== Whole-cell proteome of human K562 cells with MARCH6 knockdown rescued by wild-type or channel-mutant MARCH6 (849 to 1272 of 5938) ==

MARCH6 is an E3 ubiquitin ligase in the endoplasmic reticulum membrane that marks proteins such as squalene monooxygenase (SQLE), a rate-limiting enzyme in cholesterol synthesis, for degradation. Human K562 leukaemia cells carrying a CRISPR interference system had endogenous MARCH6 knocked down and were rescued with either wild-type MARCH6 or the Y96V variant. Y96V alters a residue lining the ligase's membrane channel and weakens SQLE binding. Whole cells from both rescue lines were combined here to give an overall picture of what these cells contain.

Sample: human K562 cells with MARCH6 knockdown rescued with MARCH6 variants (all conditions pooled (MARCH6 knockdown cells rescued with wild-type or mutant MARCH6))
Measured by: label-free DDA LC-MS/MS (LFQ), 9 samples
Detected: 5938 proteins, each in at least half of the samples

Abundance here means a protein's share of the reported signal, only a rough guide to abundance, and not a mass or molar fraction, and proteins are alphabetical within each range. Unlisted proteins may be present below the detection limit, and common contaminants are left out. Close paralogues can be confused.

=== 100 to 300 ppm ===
Actin-related protein 2/3 complex subunit 1A (A0A1W2PNV4); L-aminoadipate-semialdehyde dehydrogenase-phosphopantetheinyl transferase (AASDHPPT); Medium-chain specific acyl-CoA dehydrogenase, mitochondrial (ACADM); Acyl-coenzyme A thioesterase 13 (ACOT13); Cytosolic acyl coenzyme A thioester hydrolase (ACOT7); Alpha-actinin-1 (ACTN1); Actin-related protein 2 (ACTR2); Adenosine kinase (ADK); Adenylosuccinate lyase (ADSL); Adenylosuccinate synthetase isozyme 2 (ADSS2); ATPase family gene 2 protein homolog A (AFG2A); Mitochondrial inner membrane m-AAA protease component AFG3L2 (AFG3L2); Acylglycerol kinase, mitochondrial (AGK); Alkyldihydroxyacetonephosphate synthase, peroxisomal (AGPS); Aminoacyl tRNA synthase complex-interacting multifunctional protein 1 (AIMP1); Aldo-keto reductase family 1 member C1 (AKR1C1); Aldehyde dehydrogenase X, mitochondrial (ALDH1B1); 4-trimethylaminobutyraldehyde dehydrogenase (ALDH9A1); Ankyrin-1 (ANK1); Ankyrin repeat domain-containing protein 35 (ANKRD35); Annexin A11 (ANXA11); AP-2 complex subunit mu (AP2M1); DNA dC->dU-editing enzyme APOBEC-3C (APOBEC3C); Coatomer subunit delta (ARCN1); ADP-ribosylation factor 4 (ARF4); ADP-ribosylation factor 5 (ARF5); AT-rich interactive domain-containing protein 3A (ARID3A); ADP-ribosylation factor-like protein 8B (ARL8B); Actin-related protein 2/3 complex subunit 1B (ARPC1B); ATPase family AAA domain-containing protein 3B (ATAD3B).
Copper transport protein ATOX1 (ATOX1); ATP synthase subunit epsilon-like protein, mitochondrial (ATP5F1EP2/ATP5F1E); ATPase inhibitor, mitochondrial (ATP5IF1); ATP synthase F(0) complex subunit e, mitochondrial (ATP5ME); ATP synthase peripheral stalk subunit F6, mitochondrial (ATP5PF); V-type proton ATPase subunit H (ATP6V1H); Ataxin-2-like protein (ATXN2L); BAG family molecular chaperone regulator 2 (BAG2); Large proline-rich protein BAG6 (BAG6); Tyrosine-protein kinase BAZ1B (BAZ1B); Pre-mRNA-splicing factor SPF27 (BCAS2); BRCA2 and CDKN1A-interacting protein (BCCIP); Bcl-2-associated transcription factor 1 (BCLAF1); BH3-interacting domain death agonist (BID); Biliverdin reductase A (BLVRA); BolA-like protein 2 (BOLA2); 3'(2'),5'-bisphosphate nucleotidase 1 (BPNT1); Transcription factor BTF3 homolog 4 (BTF3L4); Mitotic checkpoint serine/threonine-protein kinase BUB1 (BUB1); Bystin (BYSL); eIF5-mimic protein 2 (BZW1); eIF5-mimic protein 1 (BZW2); Calbindin (CALB1); Calpain-1 catalytic subunit (CAPN1); Calpain small subunit 1 (CAPNS1); Cysteine--tRNA ligase, cytoplasmic (CARS1); Cell cycle and apoptosis regulator protein 2 (CCAR2); PAT complex subunit CCDC47 (CCDC47); CD59 glycoprotein (CD59); Serine/threonine-protein kinase MRCK gamma (CDC42BPG).
Cell division cycle 5-like protein (CDC5L); Protein CDV3 homolog (CDV3); Centrosomal protein of 164 kDa (CEP164); Ceramide synthase 2 (CERS2); Chromodomain-helicase-DNA-binding protein 4 (CHD4); Calcium homeostasis endoplasmic reticulum protein (CHERP); Charged multivesicular body protein 4b (CHMP4B); Anamorsin (CIAPIN1); CDGSH iron-sulfur domain-containing protein 1 (CISD1); Chloride intracellular channel protein 2 (CLIC2); Carboxymethylenebutenolidase homolog (CMBL); Cytosolic non-specific dipeptidase (CNDP2); Calponin-2 (CNN2); Protein canopy homolog 2 (CNPY2); Procollagen galactosyltransferase 1 (COLGALT1); Coatomer subunit alpha (COPA); Coatomer subunit beta' (COPB2); Coatomer subunit zeta-1 (COPZ1); Cytochrome c oxidase subunit 6C (COX6C); Cytochrome c oxidase subunit 7A2, mitochondrial (COX7A2); Oxygen-dependent coproporphyrinogen-III oxidase, mitochondrial (CPOX); Casein kinase I isoform alpha (CSNK1A1/CSNK1A1L); Casein kinase II subunit alpha (CSNK2A1/CSNK2A3); Cleavage stimulation factor subunit 2 (CSTF2); CTP synthase 1 (CTPS1); Src substrate cortactin (CTTN); NADH-cytochrome b5 reductase 3 (CYB5R3); Cytochrome c1, heme protein, mitochondrial (CYC1); CYFIP-related Rac1 interactor B (CYRIB); CXXC motif containing zinc binding protein (CZIB).
Dolichyl-diphosphooligosaccharide--protein glycosyltransferase subunit DAD1 (DAD1); Small ribosomal subunit protein mS29 (DAP3); Drebrin (DBN1); DNA damage-binding protein 1 (DDB1); Protein DDI1 homolog 2 (DDI2); ATP-dependent RNA helicase DDX19A (DDX19A); Probable ATP-dependent RNA helicase DDX47 (DDX47); 2,4-dienoyl-CoA reductase [(3E)-enoyl-CoA-producing], mitochondrial (DECR1); Density-regulated protein (DENR); ATP-dependent RNA helicase DHX30 (DHX30); H/ACA ribonucleoprotein complex subunit DKC1 (DKC1); DnaJ homolog subfamily B member 11 (DNAJB11); DnaJ homolog subfamily C member 7 (DNAJC7); DnaJ homolog subfamily C member 8 (DNAJC8); DnaJ homolog subfamily C member 9 (DNAJC9); Dynamin-1-like protein (DNM1L); Dynamin-2 (DNM2); Dipeptidyl peptidase 3 (DPP3); Developmentally-regulated GTP-binding protein 1 (DRG1); Cytoplasmic dynein 1 light intermediate chain 1 (DYNC1LI1); Dynein light chain 1, cytoplasmic (DYNLL1/DYNLL2); Dynein light chain roadblock-type 1 (DYNLRB1); Delta(3,5)-Delta(2,4)-dienoyl-CoA isomerase, mitochondrial (ECH1); Enoyl-CoA delta isomerase 2 (ECI2); Proteasome adapter and scaffold protein ECM29 (ECPAS); Enhancer of mRNA-decapping protein 4 (EDC4); Eukaryotic translation initiation factor 2A (EIF2A); Translation initiation factor eIF2B subunit alpha (EIF2B1); Translation initiation factor eIF2B subunit gamma (EIF2B3); Translation initiation factor eIF2B subunit delta (EIF2B4).
Eukaryotic translation initiation factor 3 subunit D (EIF3D); Eukaryotic translation initiation factor 3 subunit H (EIF3H); Eukaryotic initiation factor 4A-II (EIF4A2); Eukaryotic translation initiation factor 4 gamma 2 (EIF4G2); Elongin-B (ELOB); Very long chain fatty acid elongase 1 (ELOVL1); Very long chain fatty acid elongase 5 (ELOVL5); Emerin (EMD); Ribosomal RNA small subunit methyltransferase NEP1 (EMG1); Epithelial membrane protein 3 (EMP3); Alpha-endosulfine (ENSA); Protein 4.1 (EPB41); RNA-binding protein EWS (EWSR1); Fatty acid-binding protein 5 (FABP5); FAS-associated factor 2 (FAF2); Protein FAM162A (FAM162A); Fanconi anemia group D2 protein (FANCD2); Fanconi anemia group I protein (FANCI); Phenylalanine--tRNA ligase alpha subunit (FARSA); FAST kinase domain-containing protein 5, mitochondrial (FASTKD5); Ferrochelatase, mitochondrial (FECH); Four and a half LIM domains protein 3 (FHL3); Peptidyl-prolyl cis-trans isomerase FKBP2 (FKBP2); Peptidyl-prolyl cis-trans isomerase FKBP8 (FKBP8); RNA-binding protein FXR1 (FXR1); Ras GTPase-activating protein-binding protein 2 (G3BP2); GTPase-activating protein and VPS9 domain-containing protein 1 (GAPVD1); Glutamine amidotransferase class 1 domain containing 3 (GATD3); Glutamate--cysteine ligase regulatory subunit (GCLM); GDP-D-glucose phosphorylase 1 (GDPGP1).
Growth hormone-inducible transmembrane protein (GHITM); Glutamate dehydrogenase 1, mitochondrial (GLUD1); Glutamine synthetase (GLUL); Guanine nucleotide-binding protein G(I)/G(S)/G(T) subunit beta-2 (GNB2); Guanine nucleotide-binding protein G(I)/G(S)/G(O) subunit gamma-5 (GNG5); Golgi reassembly-stacking protein 2 (GORASP2); Growth factor receptor-bound protein 2 (GRB2); GrpE protein homolog 1, mitochondrial (GRPEL1); G-rich sequence factor 1 (GRSF1); Glutamate-rich WD repeat-containing protein 1 (GRWD1); GTP-binding protein 4 (GTPBP4); Gametocyte-specific factor 1 (GTSF1); Histone H1.10 (H1-10); Histone H1.3 (H1-3); Histone H3.2 (H3C15); Histidine--tRNA ligase, cytoplasmic (HARS1); Histone deacetylase 1 (HDAC1); Haloacid dehalogenase-like hydrolase domain-containing 5 (HDHD5); HEAT repeat-containing protein 1 (HEATR1); E3 ubiquitin-protein ligase HERC2 (HERC2); Hexokinase-1 (HK1); Hexokinase-2 (HK2); Heterogeneous nuclear ribonucleoprotein H2 (HNRNPH2); Heterogeneous nuclear ribonucleoprotein U-like protein 1 (HNRNPUL1); Heterogeneous nuclear ribonucleoprotein U-like protein 2 (HNRNPUL2); Heterochromatin protein 1-binding protein 3 (HP1BP3); Heat shock 70 kDa protein 14 (HSPA14); Huntingtin-interacting protein K (HYPK); Isocitrate dehydrogenase [NADP], mitochondrial (IDH2); Isocitrate dehydrogenase [NAD] subunit alpha, mitochondrial (IDH3A).
Insulin-like growth factor 2 mRNA-binding protein 3 (IGF2BP3); Importin-9 (IPO9); Ras GTPase-activating-like protein IQGAP1 (IQGAP1); Isochorismatase domain-containing protein 1 (ISOC1); Jupiter microtubule associated homolog 2 (JPT2); Sickle tail protein homolog (KIAA1217); Kinesin-like protein KIF2C (KIF2C); Kinesin-1 heavy chain (KIF5B); Kinesin-like protein KIFC1 (KIFC1); Histone-lysine N-methyltransferase 2C (KMT2C); Importin subunit alpha-7 (KPNA6); Keratin, type I cytoskeletal 19 (KRT19); Ragulator complex protein LAMTOR5 (LAMTOR5); La-related protein 1 (LARP1); Mitochondrial proton/calcium exchanger protein (LETM1); Leucine-rich repeat-containing protein 47 (LRRC47); Protein LSM12 (LSM12); U6 snRNA-associated Sm-like protein LSm6 (LSM6); U6 snRNA-associated Sm-like protein LSm7 (LSM7); Cell growth-regulating nucleolar protein (LYAR); Acyl-protein thioesterase 2 (LYPLA2); Melanoma-associated antigen B1 (MAGEB1); Melanoma-associated antigen B2 (MAGEB2); Membrane-associated guanylate kinase, WW and PDZ domain-containing protein 1 (MAGI1); Protein mago nashi homolog 2 (MAGOHB); Microtubule-associated protein 1B (MAP1B); Methionine adenosyltransferase 2 subunit beta (MAT2B); Malignant T-cell-amplified sequence 1 (MCTS1/MCTS2); 7SK snRNA methylphosphate capping enzyme (MEPCE); Methionine aminopeptidase 1 (METAP1).
MICOS complex subunit MIC13 (MICOS13); Mitochondrial intermediate peptidase (MIPEP); Protein MIX23 (MIX23); U3 small nucleolar ribonucleoprotein protein MPP10 (MPHOSPH10); Large ribosomal subunit protein mL40 (MRPL40); DNA mismatch repair protein Msh6 (MSH6); ATP synthase F(0) complex subunit a (MT-ATP6); Metastasis-associated protein MTA2 (MTA2); Bifunctional methylenetetrahydrofolate dehydrogenase/cyclohydrolase, mitochondrial (MTHFD2); Exosome RNA helicase MTR4 (MTREX); Metaxin-2 (MTX2); Myb-binding protein 1A (MYBBP1A); Myosin regulatory light chain 12A (MYL12A/MYL12B/MYL9); Unconventional myosin-IXb (MYO9B); N-alpha-acetyltransferase 10 (NAA10); N-alpha-acetyltransferase 50 (NAA50); Alpha-soluble NSF attachment protein (NAPA); NAD(P)H-hydrate epimerase (NAXE); Nuclear cap-binding protein subunit 1 (NCBP1); Cytochrome c oxidase subunit NDUFA4 (NDUFA4); NADH dehydrogenase [ubiquinone] 1 beta subcomplex subunit 10 (NDUFB10); NADH dehydrogenase [ubiquinone] 1 beta subcomplex subunit 11, mitochondrial (NDUFB11); NADH dehydrogenase [ubiquinone] 1 beta subcomplex subunit 9 (NDUFB9); NADH-ubiquinone oxidoreductase 75 kDa subunit, mitochondrial (NDUFS1); Negative elongation factor C/D (NELFCD); Neuroguidin (NGDN); 28S rRNA (cytosine(4447)-C(5))-methyltransferase (NOP2); Puromycin-sensitive aminopeptidase (NPEPPS); Nardilysin (NRDC); NSFL1 cofactor p47 (NSFL1C).
RNA cytosine C(5)-methyltransferase NSUN2 (NSUN2); Nuclear ubiquitous casein and cyclin-dependent kinase substrate 1 (NUCKS1); NudC domain-containing protein 1 (NUDCD1); FMR1-interacting protein NUFIP2 (NUFIP2); Nuclear mitotic apparatus protein 1 (NUMA1); Nuclear pore complex protein Nup133 (NUP133); Nuclear pore complex protein Nup214 (NUP214); Nucleoporin Nup43 (NUP43); Nuclear pore glycoprotein p62 (NUP62); Ubiquitin thioesterase OTUB1 (OTUB1); Polyadenylate-binding protein 2 (PABPN1); RNA polymerase II-associated factor 1 homolog (PAF1); Platelet-activating factor acetylhydrolase IB subunit alpha2 (PAFAH1B2); Platelet-activating factor acetylhydrolase IB subunit alpha1 (PAFAH1B3); Serine/threonine-protein kinase PAK 2 (PAK2); Programmed cell death protein 10 (PDCD10); Pyruvate dehydrogenase E1 component subunit beta, mitochondrial (PDHB); PDZ and LIM domain protein 1 (PDLIM1); PDZ and LIM domain protein 5 (PDLIM5); Sister chromatid cohesion protein PDS5 homolog A (PDS5A); Pyridoxal kinase (PDXK); ATP-dependent 6-phosphofructokinase, liver type (PFKL); ATP-dependent 6-phosphofructokinase, platelet type (PFKP); Serine/threonine-protein phosphatase PGAM5, mitochondrial (PGAM5); Membrane-associated progesterone receptor component 2 (PGRMC2); D-3-phosphoglycerate dehydrogenase (PHGDH); Peptidyl-prolyl cis-trans isomerase NIMA-interacting 1 (PIN1); Peptidyl-prolyl cis-trans isomerase NIMA-interacting 4 (PIN4); Phosphatidylinositol transfer protein beta isoform (PITPNB); Mitochondrial-processing peptidase subunit alpha (PMPCA).
Mitochondrial-processing peptidase subunit beta (PMPCB); DNA polymerase alpha catalytic subunit (POLA1); DNA-directed RNA polymerase III subunit RPC1 (POLR3A); Amidophosphoribosyltransferase (PPAT); Peptidyl-prolyl cis-trans isomerase G (PPIG); Peptidyl-prolyl cis-trans isomerase-like 1 (PPIL1); Protein phosphatase 1G (PPM1G); Protein phosphatase methylesterase 1 (PPME1); Serine/threonine-protein phosphatase 2A 55 kDa regulatory subunit B alpha isoform (PPP2R2A); Protein kinase C beta type (PRKCB); U4/U6 small nuclear ribonucleoprotein Prp4 (PRPF4); Pre-mRNA-processing factor 40 homolog A (PRPF40A); 26S proteasome regulatory subunit 8 (PSMC5); 26S proteasome non-ATPase regulatory subunit 8 (PSMD8); Proteasome activator complex subunit 1 (PSME1); Proteasome inhibitor PI31 subunit (PSMF1); Proteasome assembly chaperone 1 (PSMG1); Paraspeckle component 1 (PSPC1); Pentatricopeptide repeat-containing protein 1, mitochondrial (PTCD1); Peptidyl-tRNA hydrolase 2, mitochondrial (PTRH2); Transcriptional regulator protein Pur-beta (PURB); Periodic tryptophan protein 1 homolog (PWP1); Ras-related protein Rab-14 (RAB14); Ras-related protein Rab-1B (RAB1B/RAB1C); Ras-related protein Rab-27A (RAB27A); Ras-related protein Rab-2A (RAB2A); Ras-related protein Rab-35 (RAB35); Ras-related C3 botulinum toxin substrate 2 (RAC2); Ran GTPase-activating protein 1 (RANGAP1); Ribonucleoprotein PTB-binding 1 (RAVER1).
E3 ubiquitin-protein ligase RBBP6 (RBBP6); Retinol dehydrogenase 13 (RDH13); Oligoribonuclease, mitochondrial (REXO2); Replication factor C subunit 2 (RFC2); Rho-related GTP-binding protein RhoC (RHOC); Aminopeptidase B (RNPEP); RNA-binding protein with serine-rich domain 1 (RNPS1); RNA-binding protein RO60 (RO60); Replication protein A 70 kDa DNA-binding subunit (RPA1); Replication protein A 32 kDa subunit (RPA2); Ribosomal protein uL30-like (RPL7L1); Ribosomal protein S6 kinase alpha-3 (RPS6KA3); Pseudouridylate synthase RPUSD4, mitochondrial (RPUSD4); Ribosomal RNA processing protein 1 homolog A (RRP1); RRP12-like protein (RRP12); Ribosome biogenesis regulatory protein homolog (RRS1); Reticulon-1 (RTN1); RNA transcription, translation and transport factor protein (RTRAF); SUMO-activating enzyme subunit 1 (SAE1); Histone deacetylase complex subunit SAP18 (SAP18); Ribosome maturation protein SBDS (SBDS); Succinate dehydrogenase [ubiquinone] iron-sulfur subunit, mitochondrial (SDHB); Signal peptidase complex catalytic subunit SEC11A (SEC11A); Vesicle-trafficking protein SEC22b (SEC22B); Protein transport protein Sec61 subunit beta (SEC61B); Septin-2 (SEPTIN2); Septin-7 (SEPTIN7); Leukocyte elastase inhibitor (SERPINB1); Splicing factor 3A subunit 1 (SF3A1); Splicing factor 3B subunit 2 (SF3B2).
Splicing factor 3B subunit 4 (SF3B4); Splicing factor 3B subunit 6 (SF3B6); SH3 domain-binding glutamic acid-rich-like protein 3 (SH3BGRL3); S-phase kinase-associated protein 1 (SKP1); Electrogenic aspartate/glutamate antiporter SLC25A13, mitochondrial (SLC25A13); Sodium-coupled neutral amino acid symporter 2 (SLC38A2); Large neutral amino acids transporter small subunit 1 (SLC7A5); SWI/SNF-related matrix-associated actin-dependent regulator of chromatin subfamily A member 5 (SMARCA5); SWI/SNF complex subunit SMARCC1 (SMARCC1); SWI/SNF complex subunit SMARCC2 (SMARCC2); Structural maintenance of chromosomes protein 4 (SMC4); WD40 repeat-containing protein SMU1 (SMU1); Synaptosomal-associated protein 23 (SNAP23); U5 small nuclear ribonucleoprotein 40 kDa protein (SNRNP40); U2 small nuclear ribonucleoprotein B'' (SNRPB2); Sorting nexin-2 (SNX2); Sorbitol dehydrogenase (SORD); Signal peptidase complex subunit 1 (SPCS1); Signal peptidase complex subunit 2 (SPCS2); Signal peptidase complex subunit 3 (SPCS3); Leukosialin (SPN); Squalene monooxygenase (SQLE); Sorcin (SRI); SRSF protein kinase 1 (SRPK1); Signal recognition particle receptor subunit beta (SRPRB); Serine/arginine repetitive matrix protein 1 (SRRM1); Serine/arginine-rich splicing factor 9 (SRSF9); Translocon-associated protein subunit alpha (SSR1); FACT complex subunit SSRP1 (SSRP1); Signal transducer and activator of transcription 5B (STAT5B).
Serine/threonine-protein kinase 26 (STK26); Spermatid perinuclear RNA-binding protein (STRBP); Syntaxin-binding protein 2 (STXBP2); Protein SGT1 homolog (SUGT1); Transcription elongation factor SPT5 (SUPT5H); Surfeit locus protein 4 (SURF4); Synaptophysin-like protein 1 (SYPL1); TAR DNA-binding protein 43 (TARDBP); Transcription elongation factor A protein 1 (TCEA1); Transcription factor 4 (TCF4); Treacle protein (TCOF1); Very-long-chain enoyl-CoA reductase (TECR); Telomere length regulation protein TEL2 homolog (TELO2); Protein-glutamine gamma-glutamyltransferase 2 (TGM2); THO complex subunit 5 (THOC5); THO complex subunit 6 (THOC6); Nucleolysin TIAR (TIAL1); Mitochondrial import inner membrane translocase subunit Tim23 (TIMM23/TIMM23B); Mitochondrial import inner membrane translocase subunit TIM50 (TIMM50); Mitochondrial import inner membrane translocase subunit Tim9 (TIMM9); TIP41-like protein (TIPRL); Thymidine kinase, cytosolic (TK1); Calcium load-activated calcium channel (TMCO1); Transmembrane emp24 domain-containing protein 10 (TMED10); Transmembrane emp24 domain-containing protein 2 (TMED2); Thioredoxin-related transmembrane protein 1 (TMX1); Tumor necrosis factor alpha-induced protein 8 (TNFAIP8); Mitochondrial import receptor subunit TOM20 homolog (TOMM20); Mitochondrial import receptor subunit TOM22 homolog (TOMM22); Mitochondrial import receptor subunit TOM6 homolog (TOMM6).
Mitochondrial import receptor subunit TOM7 homolog (TOMM7); Mitochondrial import receptor subunit TOM70 (TOMM70); Nucleoprotein TPR (TPR); Translin-associated protein X (TSNAX); Tubulin beta chain (TUBB); Thioredoxin domain-containing protein 12 (TXNDC12); Thioredoxin-like protein 1 (TXNL1); Thymidylate synthase (TYMS); Ubiquitin-like modifier-activating enzyme 6 (UBA6); NEDD8-conjugating enzyme Ubc12 (UBE2M); Ubiquitin-conjugating enzyme E2 variant 2 (UBE2V2); Ubiquilin-1 (UBQLN1); Ubiquilin-4 (UBQLN4); Protein unc-45 homolog A (UNC45A); Regulator of nonsense transcripts 1 (UPF1); Cytochrome b-c1 complex subunit Rieske, mitochondrial (UQCRFS1/UQCRFS1P1); Ubiquitin carboxyl-terminal hydrolase 10 (USP10); Ubiquitin carboxyl-terminal hydrolase 15 (USP15); Ubiquitin carboxyl-terminal hydrolase 5 (USP5); Small subunit processome component 20 homolog (UTP20); Vesicle-associated membrane protein-associated protein B/C (VAPB); Vasodilator-stimulated phosphoprotein (VASP); Synaptic vesicle membrane protein VAT-1 homolog (VAT1); Vacuolar protein sorting-associated protein 26A (VPS26A); Vacuolar protein sorting-associated protein 29 (VPS29); Vacuolar protein sorting-associated protein 35 (VPS35); Serine/threonine-protein kinase VRK1 (VRK1); Ribosome biogenesis protein WDR12 (WDR12); WD repeat-containing protein 36 (WDR36); Methylosome protein WDR77 (WDR77).
Exportin-T (XPOT); Y-box-binding protein 3 (YBX3); YTH domain-containing family protein 2 (YTHDF2); YTH domain-containing family protein 3 (YTHDF3).